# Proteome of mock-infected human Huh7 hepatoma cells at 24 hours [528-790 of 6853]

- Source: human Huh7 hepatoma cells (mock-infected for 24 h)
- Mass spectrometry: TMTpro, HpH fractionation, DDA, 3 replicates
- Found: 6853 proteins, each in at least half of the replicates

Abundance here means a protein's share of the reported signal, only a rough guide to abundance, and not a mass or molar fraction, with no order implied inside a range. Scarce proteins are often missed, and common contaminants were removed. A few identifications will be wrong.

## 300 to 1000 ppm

| Symbol | Protein name |
| --- | --- |
| ABCE1 | ATP-binding cassette sub-family E member 1 |
| ACAA2 | 3-ketoacyl-CoA thiolase, mitochondrial |
| ACAD9 | Complex I assembly factor ACAD9, mitochondrial |
| ACAT1 | Acetyl-CoA acetyltransferase, mitochondrial |
| ACOT1 | Acyl-coenzyme A thioesterase 1 |
| ACSS3 | Acyl-CoA synthetase short-chain family member 3, mitochondrial |
| ACTR2 | Actin-related protein 2 |
| ADD1 | Alpha-adducin |
| AFDN | Afadin |
| AHCTF1 | Protein ELYS |
| AHSA1 | Activator of 90 kDa heat shock protein ATPase homolog 1 |
| AIMP1 | Aminoacyl tRNA synthase complex-interacting multifunctional protein 1 |
| AK3 | GTP:AMP phosphotransferase AK3, mitochondrial |
| AK4 | Adenylate kinase 4, mitochondrial |
| AKR1C3 | Aldo-keto reductase family 1 member C3 |
| ANP32B | Acidic leucine-rich nuclear phosphoprotein 32 family member B |
| ANPEP | Aminopeptidase N |
| AP1G1 | AP-1 complex subunit gamma-1 |
| AP2B1 | AP-2 complex subunit beta |
| AP2M1 | AP-2 complex subunit mu |
| AP3B1 | AP-3 complex subunit beta-1 |
| APEX1 | DNA repair nuclease/redox regulator APEX1 |
| API5 | Apoptosis inhibitor 5 |
| APMAP | Adipocyte plasma membrane-associated protein |
| ARPC2 | Actin-related protein 2/3 complex subunit 2 |
| ASPH | Aspartyl/asparaginyl beta-hydroxylase |
| ATL3 | Atlastin-3 |
| ATP13A1 | Endoplasmic reticulum transmembrane helix translocase |
| ATP1B1 | Sodium/potassium-transporting ATPase subunit beta-1 |
| ATP5PB | ATP synthase peripheral stalk subunit b, mitochondrial |
| ATP5PD | ATP synthase peripheral stalk subunit d, mitochondrial |
| ATP5PO | ATP synthase peripheral stalk subunit OSCP, mitochondrial |
| ATP6V1A | V-type proton ATPase catalytic subunit A |
| BCAM | Basal cell adhesion molecule |
| BOD1L1 | Biorientation of chromosomes in cell division protein 1-like 1 |
| BSG | Basigin |
| BZW1 | eIF5-mimic protein 2 |
| C1QBP | Complement component 1 Q subcomponent-binding protein, mitochondrial |
| CAPRIN1 | Caprin-1 |
| CCAR1 | Cell division cycle and apoptosis regulator protein 1 |
| CDC5L | Cell division cycle 5-like protein |
| CDK1 | Cyclin-dependent kinase 1 |
| CLINT1 | Clathrin interactor 1 |
| CLPX | ATP-dependent clpX-like chaperone, mitochondrial |
| CLUH | Clustered mitochondria protein homolog |
| CNN3 | Calponin-3 |
| CORO1B | Coronin-1B |
| CTNNB1 | Catenin beta-1 |
| CYP51A1 | Lanosterol 14-alpha demethylase |
| DDX1 | ATP-dependent RNA helicase DDX1 |
| DDX18 | ATP-dependent RNA helicase DDX18 |
| DDX23 | Probable ATP-dependent RNA helicase DDX23 |
| DDX27 | Probable ATP-dependent RNA helicase DDX27 |
| DDX6 | Probable ATP-dependent RNA helicase DDX6 |
| DKC1 | H/ACA ribonucleoprotein complex subunit DKC1 |
| DLAT | Dihydrolipoyllysine-residue acetyltransferase component of pyruvate dehydrogenase complex, mitochondrial |
| DLST | Dihydrolipoyllysine-residue succinyltransferase component of 2-oxoglutarate dehydrogenase complex, mitochondrial |
| DNAJC13 | DnaJ homolog subfamily C member 13 |
| DNMT1 | DNA (cytosine-5)-methyltransferase 1 |
| DPYSL2 | Dihydropyrimidinase-related protein 2 |
| EBNA1BP2 | Probable rRNA-processing protein EBP2 |
| ECH1 | Delta(3,5)-Delta(2,4)-dienoyl-CoA isomerase, mitochondrial |
| ECI1 | Enoyl-CoA delta isomerase 1, mitochondrial |
| ECPAS | Proteasome adapter and scaffold protein ECM29 |
| EIF3E | Eukaryotic translation initiation factor 3 subunit E |
| EIF3G | Eukaryotic translation initiation factor 3 subunit G |
| EIF3H | Eukaryotic translation initiation factor 3 subunit H |
| EIF5 | Eukaryotic translation initiation factor 5 |
| ELAVL1 | ELAV-like protein 1 |
| ENAH | Protein enabled homolog |
| EPHX1 | Epoxide hydrolase 1 |
| EPPK1 | Epiplakin |
| ERAP1 | Endoplasmic reticulum aminopeptidase 1 |
| ERP44 | Endoplasmic reticulum resident protein 44 |
| ETF1 | Eukaryotic peptide chain release factor subunit 1 |
| EXOSC10 | Exosome complex component 10 |
| EZR | Ezrin |
| FAM3C | Protein FAM3C |
| FKBP10 | Peptidyl-prolyl cis-trans isomerase FKBP10 |
| FSCN1 | Fascin |
| FUBP3 | Far upstream element-binding protein 3 |
| G6PD | Glucose-6-phosphate 1-dehydrogenase |
| GART | Trifunctional purine biosynthetic protein adenosine-3 |
| GBF1 | Golgi-specific brefeldin A-resistance guanine nucleotide exchange factor 1 |
| GEMIN5 | Gem-associated protein 5 |
| GFM1 | Elongation factor G, mitochondrial |
| GK | Glycerol kinase |
| GLDC | Glycine dehydrogenase (decarboxylating), mitochondrial |
| GLUD1 | Glutamate dehydrogenase 1, mitochondrial |
| GRPEL1 | GrpE protein homolog 1, mitochondrial |
| GSS | Glutathione synthetase |
| GTF3C1 | General transcription factor 3C polypeptide 1 |
| H1-0 | Histone H1.0 |
| H1-1 | Histone H1.1 |
| H2AZ2 | Histone H2A.V |
| HACD3 | Very-long-chain (3R)-3-hydroxyacyl-CoA dehydratase 3 |
| HADH | Hydroxyacyl-coenzyme A dehydrogenase, mitochondrial |
| HEATR1 | HEAT repeat-containing protein 1 |
| HNRNPAB | Heterogeneous nuclear ribonucleoprotein A/B |
| HNRNPDL | Heterogeneous nuclear ribonucleoprotein D-like |
| HNRNPUL2 | Heterogeneous nuclear ribonucleoprotein U-like protein 2 |
| HP1BP3 | Heterochromatin protein 1-binding protein 3 |
| HSD17B10 | 3-hydroxyacyl-CoA dehydrogenase type-2 |
| HSD17B12 | Very-long-chain 3-oxoacyl-CoA reductase |
| HSDL2 | Hydroxysteroid dehydrogenase-like protein 2 |
| HTATIP2 | Protein HTATIP2 |
| IDH3A | Isocitrate dehydrogenase [NAD] subunit alpha, mitochondrial |
| IGF2BP2 | Insulin-like growth factor 2 mRNA-binding protein 2 |
| IGF2R | Cation-independent mannose-6-phosphate receptor |
| IKBIP | Inhibitor of nuclear factor kappa-B kinase-interacting protein |
| IPO5 | Importin-5 |
| IPO7 | Importin-7 |
| KDM3B | Lysine-specific demethylase 3B |
| LAMB1 | Laminin subunit beta-1 |
| LARP1 | La-related protein 1 |
| LIG3 | DNA ligase 3 |
| LSS | Lanosterol synthase |
| LTA4H | Leukotriene A-4 hydrolase |
| LYAR | Cell growth-regulating nucleolar protein |
| MANF | Mesencephalic astrocyte-derived neurotrophic factor |
| MAOA | Amine oxidase [flavin-containing] A |
| MAOB | Amine oxidase [flavin-containing] B |
| MAPRE1 | Microtubule-associated protein RP/EB family member 1 |
| MESD | LRP chaperone MESD |
| MOV10 | Helicase MOV-10 |
| MSH2 | DNA mismatch repair protein Msh2 |
| MSH6 | DNA mismatch repair protein Msh6 |
| MYDGF | Myeloid-derived growth factor |
| MYH14 | Myosin-14 |
| MYO6 | Unconventional myosin-VI |
| NAA15 | N-alpha-acetyltransferase 15, NatA auxiliary subunit |
| NAT10 | RNA cytidine acetyltransferase |
| NCKAP1 | Nck-associated protein 1 |
| NDUFS1 | NADH-ubiquinone oxidoreductase 75 kDa subunit, mitochondrial |
| NES | Nestin |
| NUP133 | Nuclear pore complex protein Nup133 |
| NUP155 | Nuclear pore complex protein Nup155 |
| NUP214 | Nuclear pore complex protein Nup214 |
| NUP50 | Nuclear pore complex protein Nup50 |
| OPA1 | Dynamin-like GTPase OPA1, mitochondrial |
| OSBP | Oxysterol-binding protein 1 |
| P3H1 | Prolyl 3-hydroxylase 1 |
| PACSIN2 | Protein kinase C and casein kinase substrate in neurons protein 2 |
| PAICS | Bifunctional phosphoribosylaminoimidazole carboxylase/phosphoribosylaminoimidazole succinocarboxamide synthetase |
| PALS2 | Protein PALS2 |
| PARD3 | Partitioning defective 3 homolog |
| PCK2 | Phosphoenolpyruvate carboxykinase [GTP], mitochondrial |
| PCYOX1 | Prenylcysteine oxidase 1 |
| PDAP1 | 28 kDa heat- and acid-stable phosphoprotein |
| PDHB | Pyruvate dehydrogenase E1 component subunit beta, mitochondrial |
| PDIA5 | Protein disulfide-isomerase A5 |
| PDS5A | Sister chromatid cohesion protein PDS5 homolog A |
| PDS5B | Sister chromatid cohesion protein PDS5 homolog B |
| PDZK1 | Na(+)/H(+) exchange regulatory cofactor NHE-RF3 |
| PFKM | ATP-dependent 6-phosphofructokinase, muscle type |
| PHF3 | PHD finger protein 3 |
| PITRM1 | Presequence protease, mitochondrial |
| PLOD3 | Multifunctional procollagen lysine hydroxylase and glycosyltransferase LH3 |
| PMPCA | Mitochondrial-processing peptidase subunit alpha |
| PNPT1 | Polyribonucleotide nucleotidyltransferase 1, mitochondrial |
| POLR2A | DNA-directed RNA polymerase II subunit RPB1 |
| PPA1 | Inorganic pyrophosphatase |
| PPP2R1A | Serine/threonine-protein phosphatase 2A 65 kDa regulatory subunit A alpha isoform |
| PRKAR2A | cAMP-dependent protein kinase type II-alpha regulatory subunit |
| PSAT1 | Phosphoserine aminotransferase |
| PSIP1 | PC4 and SFRS1-interacting protein |
| PSMA2 | Proteasome subunit alpha type-2 |
| PSMA3 | Proteasome subunit alpha type-3 |
| PSMA6 | Proteasome subunit alpha type-6 |
| PSMB5 | Proteasome subunit beta type-5 |
| PSMB7 | Proteasome subunit beta type-7 |
| PSMC1 | 26S proteasome regulatory subunit 4 |
| PSMC2 | 26S proteasome regulatory subunit 7 |
| PSMC5 | 26S proteasome regulatory subunit 8 |
| PSMC6 | 26S proteasome regulatory subunit 10B |
| PSMD12 | 26S proteasome non-ATPase regulatory subunit 12 |
| PSMD13 | 26S proteasome non-ATPase regulatory subunit 13 |
| PSMD6 | 26S proteasome non-ATPase regulatory subunit 6 |
| PSME2 | Proteasome activator complex subunit 2 |
| RAB14 | Ras-related protein Rab-14 |
| RAB1B | Ras-related protein Rab-1B |
| RAB7A | Ras-related protein Rab-7a |
| RAD50 | DNA repair protein RAD50 |
| RBM25 | RNA-binding protein 25 |
| RCC1 | Regulator of chromosome condensation |
| RDX | Radixin |
| RIF1 | Telomere-associated protein RIF1 |
| ROCK1 | Rho-associated protein kinase 1 |
| RPL10 | Large ribosomal subunit protein uL16 |
| RPL27 | Large ribosomal subunit protein eL27 |
| RPL27A | Large ribosomal subunit protein uL15 |
| RPL30 | Large ribosomal subunit protein eL30 |
| RPL32 | Large ribosomal subunit protein eL32 |
| RPL35A | Large ribosomal subunit protein eL33 |
| RPL36 | Large ribosomal subunit protein eL36 |
| RPLP0 | Large ribosomal subunit protein uL10 |
| RPS17 | Small ribosomal subunit protein eS17 |
| RPS24 | Small ribosomal subunit protein eS24 |
| RPS5 | Small ribosomal subunit protein uS7 |
| RPSA | Small ribosomal subunit protein uS2 |
| RRP12 | RRP12-like protein |
| RTN4 | Reticulon-4 |
| SAE1 | SUMO-activating enzyme subunit 1 |
| SARNP | SAP domain-containing ribonucleoprotein |
| SART3 | Spliceosome associated factor 3, U4/U6 recycling protein |
| SEC22B | Vesicle-trafficking protein SEC22b |
| SEC24C | Protein transport protein Sec24C |
| SEPTIN2 | Septin-2 |
| SEPTIN7 | Septin-7 |
| SERPINB1 | Leukocyte elastase inhibitor |
| SLC25A13 | Electrogenic aspartate/glutamate antiporter SLC25A13, mitochondrial |
| SMARCA4 | SWI/SNF-related matrix-associated actin-dependent regulator of chromatin subfamily A member 4 |
| SMARCA5 | SWI/SNF-related matrix-associated actin-dependent regulator of chromatin subfamily A member 5 |
| SMC4 | Structural maintenance of chromosomes protein 4 |
| SNRNP70 | U1 small nuclear ribonucleoprotein 70 kDa |
| SNRPA1 | U2 small nuclear ribonucleoprotein A' |
| SON | Protein SON |
| SRP68 | Signal recognition particle subunit SRP68 |
| SRPRA | Signal recognition particle receptor subunit alpha |
| SRRM2 | Serine/arginine repetitive matrix protein 2 |
| SSBP1 | Single-stranded DNA-binding protein, mitochondrial |
| STOML2 | Stomatin-like protein 2, mitochondrial |
| STT3A | Dolichyl-diphosphooligosaccharide--protein glycosyltransferase subunit STT3A |
| STT3B | Dolichyl-diphosphooligosaccharide--protein glycosyltransferase subunit STT3B |
| SUCLA2 | Succinate--CoA ligase [ADP-forming] subunit beta, mitochondrial |
| SUCLG1 | Succinate--CoA ligase [ADP/GDP-forming] subunit alpha, mitochondrial |
| SUCLG2 | Succinate--CoA ligase [GDP-forming] subunit beta, mitochondrial |
| SUGP2 | SURP and G-patch domain-containing protein 2 |
| SYAP1 | Synapse-associated protein 1 |
| TARS1 | Threonine--tRNA ligase 1, cytoplasmic |
| TFAM | Transcription factor A, mitochondrial |
| THOC2 | THO complex subunit 2 |
| TIMM44 | Mitochondrial import inner membrane translocase subunit TIM44 |
| TJP1 | Tight junction protein 1 |
| TMEM109 | Voltage-gated monoatomic cation channel TMEM109 |
| TMX1 | Thioredoxin-related transmembrane protein 1 |
| TPM4 | Tropomyosin alpha-4 chain |
| TSFM | Elongation factor Ts, mitochondrial |
| TUBB | Tubulin beta chain |
| TXLNA | Alpha-taxilin |
| TXN | Thioredoxin |
| TXNRD1 | Thioredoxin reductase 1, cytoplasmic |
| U2AF2 | Splicing factor U2AF 65 kDa subunit |
| UBA2 | SUMO-activating enzyme subunit 2 |
| UBE2I | SUMO-conjugating enzyme UBC9 |
| UBE2L3 | Ubiquitin-conjugating enzyme E2 L3 |
| UBTF | Nucleolar transcription factor 1 |
| USP5 | Ubiquitin carboxyl-terminal hydrolase 5 |
| USP7 | Ubiquitin carboxyl-terminal hydrolase 7 |
| VAT1 | Synaptic vesicle membrane protein VAT-1 homolog |
| XRN2 | 5'-3' exoribonuclease 2 |
| ZC3HAV1 | Zinc finger CCCH-type antiviral protein 1 |
| ZMPSTE24 | CAAX prenyl protease 1 homolog |

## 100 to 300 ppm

| Gene name | Protein |
| --- | --- |
| AP1M1 | AP-1 complex subunit mu-1 |
| CERS2 | Ceramide synthase 2 |
| CHCHD3 | MICOS complex subunit MIC19 |
| CTSB | Cathepsin B |
| CYB5R3 | NADH-cytochrome b5 reductase 3 |
| HNRNPUL1 | Heterogeneous nuclear ribonucleoprotein U-like protein 1 |
| IGF2BP3 | Insulin-like growth factor 2 mRNA-binding protein 3 |
| LMAN2 | Vesicular integral-membrane protein VIP36 |
| SNTB1 | Beta-1-syntrophin |
| SUPT5H | Transcription elongation factor SPT5 |